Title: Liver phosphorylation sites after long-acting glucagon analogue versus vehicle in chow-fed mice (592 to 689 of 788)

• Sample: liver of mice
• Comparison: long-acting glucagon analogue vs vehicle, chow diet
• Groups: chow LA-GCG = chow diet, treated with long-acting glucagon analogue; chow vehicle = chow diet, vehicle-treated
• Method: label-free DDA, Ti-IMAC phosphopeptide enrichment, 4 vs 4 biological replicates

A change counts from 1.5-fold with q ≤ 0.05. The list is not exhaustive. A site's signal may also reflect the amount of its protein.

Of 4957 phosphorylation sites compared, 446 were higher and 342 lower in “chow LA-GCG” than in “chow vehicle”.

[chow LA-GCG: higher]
{"gene": "Hadha", "site": "S419", "accession": "Q8BMS1", "description": "Trifunctional enzyme subunit alpha, mitochondrial", "factor": "2.1-fold", "same direction in": "4/4"}
{"gene": "Cgn", "site": "S326", "accession": "P59242", "description": "Cingulin", "factor": "2.1-fold", "same direction in": "4/4"}
{"gene": "Svil", "site": "S857", "accession": "Q8K4L3", "description": "Supervillin", "factor": "2.1-fold", "same direction in": "4/4"}
{"gene": "Hpd", "site": "S54", "accession": "P49429", "description": "4-hydroxyphenylpyruvate dioxygenase", "factor": "2.1-fold", "same direction in": "4/4"}
{"gene": "Sik3", "site": "S674", "accession": "Q6P4S6", "description": "Serine/threonine-protein kinase SIK3", "factor": "2.1-fold", "same direction in": "4/4"}
{"gene": "Myo1c", "site": "S536", "accession": "Q9WTI7", "description": "Unconventional myosin-Ic", "factor": "2.1-fold", "same direction in": "3/3"}
{"gene": "Ethe1", "site": "S14", "accession": "Q9DCM0", "description": "Persulfide dioxygenase ETHE1, mitochondrial", "factor": "2.1-fold", "same direction in": "4/4"}
{"gene": "Irs2", "site": "S1089", "accession": "P81122", "description": "Insulin receptor substrate 2", "factor": "2-fold", "same direction in": "3/3"}
{"gene": "Ell2", "site": "S501", "accession": "Q3UKU1", "description": "RNA polymerase II elongation factor ELL2", "factor": "2-fold", "same direction in": "4/4"}
{"gene": "Cobll1", "site": "S546", "accession": "Q3UMF0", "description": "Cordon-bleu protein-like 1", "factor": "2-fold", "same direction in": "4/4"}
{"gene": "Wdr26", "site": "S101", "accession": "Q8C6G8", "description": "WD repeat-containing protein 26", "factor": "2-fold", "same direction in": "4/4"}
{"gene": "Reps2", "site": "S537", "accession": "Q80XA6", "description": "RalBP1-associated Eps domain-containing protein 2", "factor": "2-fold", "same direction in": "4/4"}
{"gene": "Gnmt", "site": "Y34", "accession": "Q9QXF8", "description": "Glycine N-methyltransferase", "factor": "2-fold", "same direction in": "4/4"}
{"gene": "Tpmt", "site": "S34", "accession": "O55060", "description": "Thiopurine S-methyltransferase", "factor": "2-fold", "same direction in": "4/4"}
{"gene": "Pde7a", "site": "S58", "accession": "P70453", "description": "High affinity 3',5'-cyclic-AMP phosphodiesterase 7A", "factor": "2-fold", "same direction in": "4/4"}
{"gene": "Slc20a2", "site": "S256", "accession": "Q80UP8", "description": "Sodium-dependent phosphate transporter 2", "factor": "2-fold", "same direction in": "4/4"}
{"gene": "Scamp3", "site": "S78", "accession": "O35609", "description": "Secretory carrier-associated membrane protein 3", "factor": "2-fold", "same direction in": "4/4"}
{"gene": "Prrc2a", "site": "S454", "accession": "Q7TSC1", "description": "Protein PRRC2A", "factor": "2-fold", "same direction in": "4/4"}
{"gene": "Hnrnpk", "site": "S379", "accession": "P61979", "description": "Heterogeneous nuclear ribonucleoprotein K", "factor": "2-fold", "same direction in": "4/4"}
{"gene": "Scyl2", "site": "S677", "accession": "Q8CFE4", "description": "SCY1-like protein 2", "factor": "2-fold", "same direction in": "3/3"}
{"gene": "Pacsin3", "site": "S354", "accession": "Q99JB8", "description": "Protein kinase C and casein kinase II substrate protein 3", "factor": "2-fold", "same direction in": "4/4"}
{"gene": "Reps1", "site": "S272", "accession": "O54916", "description": "RalBP1-associated Eps domain-containing protein 1", "factor": "2-fold", "same direction in": "4/4"}
{"gene": "Reps1", "site": "S170", "accession": "O54916", "description": "RalBP1-associated Eps domain-containing protein 1", "factor": "2-fold", "same direction in": "4/4"}
{"gene": "Clmn", "site": "S358", "accession": "Q8C5W0", "description": "Calmin", "factor": "2-fold", "same direction in": "4/4"}
{"gene": "Vapa", "site": "S164", "accession": "Q9WV55", "description": "Vesicle-associated membrane protein-associated protein A", "factor": "2-fold", "same direction in": "4/4"}
{"gene": "Ell2", "site": "S315", "accession": "Q3UKU1", "description": "RNA polymerase II elongation factor ELL2", "factor": "2-fold", "same direction in": "4/4"}
{"gene": "Lmna", "site": "S390", "accession": "P48678", "description": "Prelamin-A/C", "factor": "2-fold", "same direction in": "4/4"}
{"gene": "Pacsin3", "site": "S276", "accession": "Q99JB8", "description": "Protein kinase C and casein kinase II substrate protein 3", "factor": "2-fold", "same direction in": "3/3"}
{"gene": "Ctnnb1", "site": "S552", "accession": "Q02248", "description": "Catenin beta-1", "factor": "1.9-fold", "same direction in": "4/4"}
{"gene": "Cbs", "site": "T45", "accession": "Q91WT9", "description": "Cystathionine beta-synthase", "factor": "1.9-fold", "same direction in": "4/4"}
{"gene": "Nedd4l", "site": "S477", "accession": "Q8CFI0", "description": "E3 ubiquitin-protein ligase NEDD4-like", "factor": "1.9-fold", "same direction in": "3/3"}
{"gene": "Stx12", "site": "S142", "accession": "Q9ER00", "description": "Syntaxin-12", "factor": "1.9-fold", "same direction in": "4/4"}
{"gene": "Sin3a", "site": "S277", "accession": "Q60520", "description": "Paired amphipathic helix protein Sin3a", "factor": "1.9-fold", "same direction in": "4/4"}
{"gene": "Fnip1", "site": "S220", "accession": "Q68FD7", "description": "Folliculin-interacting protein 1", "factor": "1.9-fold", "same direction in": "4/4"}
{"gene": "Prdx1", "site": "S181", "accession": "P35700", "description": "Peroxiredoxin-1", "factor": "1.9-fold", "same direction in": "4/4"}
{"gene": "Per1", "site": "S704", "accession": "O35973", "description": "Period circadian protein homolog 1", "factor": "1.9-fold", "same direction in": "4/4"}
{"gene": "Pag1", "site": "S379", "accession": "Q3U1F9", "description": "Phosphoprotein associated with glycosphingolipid-enriched microdomains 1", "factor": "1.9-fold", "same direction in": "4/4"}
{"gene": "Tceanc2", "site": "S91", "accession": "Q8R2M0", "description": "Transcription elongation factor A N-terminal and central domain-containing protein 2", "factor": "1.9-fold", "same direction in": "3/3"}
{"gene": "Cps1", "site": "S1079", "accession": "Q8C196", "description": "Carbamoyl-phosphate synthase [ammonia], mitochondrial", "factor": "1.9-fold", "same direction in": "4/4"}
{"gene": "Irs2", "site": "T517", "accession": "P81122", "description": "Insulin receptor substrate 2", "factor": "1.9-fold", "same direction in": "4/4"}
{"gene": "Bad", "site": "S170", "accession": "Q61337", "description": "Bcl2-associated agonist of cell death", "factor": "1.9-fold", "same direction in": "2/2"}
{"gene": "Lcp1", "site": "S5", "accession": "Q61233", "description": "Plastin-2", "factor": "1.9-fold", "same direction in": "4/4"}
{"gene": "Bltp1", "site": "T3996", "accession": "A2AAE1", "description": "Bridge-like lipid transfer protein family member 1", "factor": "1.9-fold", "same direction in": "4/4"}
{"gene": "Tjp2", "site": "S982", "accession": "Q9Z0U1", "description": "Tight junction protein 2", "factor": "1.9-fold", "same direction in": "3/3"}
{"gene": "Cyb5a", "site": "S23", "accession": "P56395", "description": "Cytochrome b5", "factor": "1.9-fold", "same direction in": "4/4"}
{"gene": "Fnip1", "site": "S232", "accession": "Q68FD7", "description": "Folliculin-interacting protein 1", "factor": "1.9-fold", "same direction in": "4/4"}
{"gene": "Nedd4", "site": "T287", "accession": "P46935", "description": "E3 ubiquitin-protein ligase NEDD4", "factor": "1.9-fold", "same direction in": "4/4"}
{"gene": "Oxr1", "site": "S488", "accession": "Q4KMM3", "description": "Oxidation resistance protein 1", "factor": "1.9-fold", "same direction in": "4/4"}
{"gene": "Myo9b", "site": "S1264", "accession": "Q9QY06", "description": "Unconventional myosin-IXb", "factor": "1.9-fold", "same direction in": "4/4"}
{"gene": "Pik3ap1", "site": "T152", "accession": "Q9EQ32", "description": "Phosphoinositide 3-kinase adapter protein 1", "factor": "1.9-fold", "same direction in": "4/4"}
{"gene": "U2af2", "site": "S2", "accession": "P26369", "description": "Splicing factor U2AF 65 kDa subunit", "factor": "1.8-fold", "same direction in": "4/4"}

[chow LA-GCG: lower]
{"gene": "Sod1", "residue": "S106", "protein id": "P08228", "protein name": "Superoxide dismutase [Cu-Zn]", "factor": "1.6-fold", "same direction in": "4/4"}
{"gene": "Vcpip1", "residue": "S993", "protein id": "Q8CDG3", "protein name": "Deubiquitinating protein VCPIP1", "factor": "1.6-fold", "same direction in": "3/3"}
{"gene": "Lactb2", "residue": "T279", "protein id": "Q99KR3", "protein name": "Endoribonuclease LACTB2", "factor": "1.6-fold", "same direction in": "4/4"}
{"gene": "Fra10ac1", "residue": "S250", "protein id": "Q8BP78", "protein name": "Protein FRA10AC1 homolog", "factor": "1.6-fold", "same direction in": "4/4"}
{"gene": "Prkar1a", "residue": "S83", "protein id": "Q9DBC7", "protein name": "cAMP-dependent protein kinase type I-alpha regulatory subunit", "factor": "1.6-fold", "same direction in": "4/4"}
{"gene": "Bnip3", "residue": "S85", "protein id": "O55003", "protein name": "BCL2/adenovirus E1B 19 kDa protein-interacting protein 3", "factor": "1.6-fold", "same direction in": "4/4"}
{"gene": "Bcas3", "residue": "S850", "protein id": "Q8CCN5", "protein name": "BCAS3 microtubule associated cell migration factor", "factor": "1.6-fold", "same direction in": "4/4"}
{"gene": "Sntb1", "residue": "S86", "protein id": "Q99L88", "protein name": "Beta-1-syntrophin", "factor": "1.6-fold", "same direction in": "4/4"}
{"gene": "Cic", "residue": "S2275", "protein id": "Q924A2", "protein name": "Protein capicua homolog", "factor": "1.6-fold", "same direction in": "4/4"}
{"gene": "Wnk1", "residue": "S2024", "protein id": "P83741", "protein name": "Serine/threonine-protein kinase WNK1", "factor": "1.6-fold", "same direction in": "4/4"}
{"gene": "Dnm1l", "residue": "S529", "protein id": "Q8K1M6", "protein name": "Dynamin-1-like protein", "factor": "1.6-fold", "same direction in": "4/4"}
{"gene": "Erbin", "residue": "T485", "protein id": "Q80TH2", "protein name": "Erbin", "factor": "1.6-fold", "same direction in": "3/3"}
{"gene": "Prkar2a", "residue": "S96", "protein id": "P12367", "protein name": "cAMP-dependent protein kinase type II-alpha regulatory subunit", "factor": "1.6-fold", "same direction in": "4/4"}
{"gene": "Tdp1", "residue": "S132", "protein id": "Q8BJ37", "protein name": "Tyrosyl-DNA phosphodiesterase 1", "factor": "1.6-fold", "same direction in": "4/4"}
{"gene": "Tex264", "residue": "S238", "protein id": "E9Q137", "protein name": "Testis-expressed protein 264 homolog", "factor": "1.6-fold", "same direction in": "4/4"}
{"gene": "Palmd", "residue": "S278", "protein id": "Q9JHU2", "protein name": "Palmdelphin", "factor": "1.6-fold", "same direction in": "4/4"}
{"gene": "Dmgdh", "residue": "S35", "protein id": "Q9DBT9", "protein name": "Dimethylglycine dehydrogenase, mitochondrial", "factor": "1.6-fold", "same direction in": "4/4"}
{"gene": "Ttf2", "residue": "S119", "protein id": "Q5NC05", "protein name": "Transcription termination factor 2", "factor": "1.6-fold", "same direction in": "3/3"}
{"gene": "Eno1", "residue": "S79", "protein id": "P17182", "protein name": "Alpha-enolase", "factor": "1.6-fold", "same direction in": "4/4"}
{"gene": "Shank3", "residue": "S394", "protein id": "Q4ACU6", "protein name": "SH3 and multiple ankyrin repeat domains protein 3", "factor": "1.6-fold", "same direction in": "4/4"}
{"gene": "Ehmt2", "residue": "T608", "protein id": "Q9Z148", "protein name": "Histone-lysine N-methyltransferase EHMT2", "factor": "1.6-fold", "same direction in": "4/4"}
{"gene": "Pdlim5", "residue": "S332", "protein id": "Q8CI51", "protein name": "PDZ and LIM domain protein 5", "factor": "1.6-fold", "same direction in": "4/4"}
{"gene": "Pml", "residue": "S404", "protein id": "Q60953", "protein name": "Protein PML", "factor": "1.6-fold", "same direction in": "4/4"}
{"gene": "Inpp5f", "residue": "S943", "protein id": "Q8CDA1", "protein name": "Phosphatidylinositide phosphatase SAC2", "factor": "1.6-fold", "same direction in": "4/4"}
{"gene": "Lbr", "residue": "S103", "protein id": "Q3U9G9", "protein name": "Delta(14)-sterol reductase LBR", "factor": "1.6-fold", "same direction in": "4/4"}
{"gene": "Numa1", "residue": "S2059", "protein id": "E9Q7G0", "protein name": "Nuclear mitotic apparatus protein 1", "factor": "1.6-fold", "same direction in": "4/4"}
{"gene": "Rbm12b1/Rbm12b2", "residue": "S683", "protein id": "Q80YR9", "protein name": "RNA-binding protein 12B-A", "factor": "1.6-fold", "same direction in": "4/4"}
{"gene": "Tcp1", "residue": "S544", "protein id": "P11983", "protein name": "T-complex protein 1 subunit alpha", "factor": "1.6-fold", "same direction in": "4/4"}
{"gene": "Bud13", "residue": "S297", "protein id": "Q8R149", "protein name": "BUD13 homolog", "factor": "1.6-fold", "same direction in": "3/3"}
{"gene": "Nherf1", "residue": "S264", "protein id": "P70441", "protein name": "Na(+)/H(+) exchange regulatory cofactor NHE-RF1", "factor": "1.6-fold", "same direction in": "4/4"}
{"gene": "Aarsd1", "residue": "S88", "protein id": "Q3THG9", "protein name": "Alanyl-tRNA editing protein Aarsd1", "factor": "1.6-fold", "same direction in": "4/4"}
{"gene": "Shroom2", "residue": "T820", "protein id": "A2ALU4", "protein name": "Protein Shroom2", "factor": "1.6-fold", "same direction in": "4/4"}
{"gene": "Map4", "residue": "S914", "protein id": "P27546", "protein name": "Microtubule-associated protein 4", "factor": "1.5-fold", "same direction in": "4/4"}
{"gene": "Tp53bp1", "residue": "S1359", "protein id": "P70399", "protein name": "TP53-binding protein 1", "factor": "1.5-fold", "same direction in": "4/4"}
{"gene": "Ripk1", "residue": "S313", "protein id": "Q60855", "protein name": "Receptor-interacting serine/threonine-protein kinase 1", "factor": "1.5-fold", "same direction in": "4/4"}
{"gene": "Ranbp10", "residue": "S365", "protein id": "Q6VN19", "protein name": "Ran-binding protein 10", "factor": "1.5-fold", "same direction in": "4/4"}
{"gene": "Gtpbp1", "residue": "S25", "protein id": "O08582", "protein name": "GTP-binding protein 1", "factor": "1.5-fold", "same direction in": "4/4"}
{"gene": "Abcb11", "residue": "S692", "protein id": "Q9QY30", "protein name": "Bile salt export pump", "factor": "1.5-fold", "same direction in": "4/4"}
{"gene": "Zcchc8", "residue": "S660", "protein id": "Q9CYA6", "protein name": "Zinc finger CCHC domain-containing protein 8", "factor": "1.5-fold", "same direction in": "4/4"}
{"gene": "Uvrag", "residue": "S497", "protein id": "Q8K245", "protein name": "UV radiation resistance-associated protein", "factor": "1.5-fold", "same direction in": "3/3"}
{"gene": "Ubap2l", "residue": "S497", "protein id": "Q80X50", "protein name": "Ubiquitin-associated protein 2-like", "factor": "1.5-fold", "same direction in": "4/4"}
{"gene": "Gfpt1", "residue": "S259", "protein id": "P47856", "protein name": "Glutamine--fructose-6-phosphate aminotransferase [isomerizing] 1", "factor": "1.5-fold", "same direction in": "4/4"}
{"gene": "Srpk2", "residue": "S10", "protein id": "O54781", "protein name": "SRSF protein kinase 2", "factor": "1.5-fold", "same direction in": "4/4"}
{"gene": "Tjp3", "residue": "S111", "protein id": "Q9QXY1", "protein name": "Tight junction protein ZO-3", "factor": "1.5-fold", "same direction in": "4/4"}
{"gene": "Fam83h", "residue": "S904", "protein id": "Q148V8", "protein name": "Protein FAM83H", "factor": "1.5-fold", "same direction in": "4/4"}
{"gene": "Pml", "residue": "S17", "protein id": "Q60953", "protein name": "Protein PML", "factor": "1.5-fold", "same direction in": "4/4"}
{"gene": "Kti12", "residue": "S157", "protein id": "Q9D1R2", "protein name": "Protein KTI12 homolog", "factor": "1.5-fold", "same direction in": "4/4"}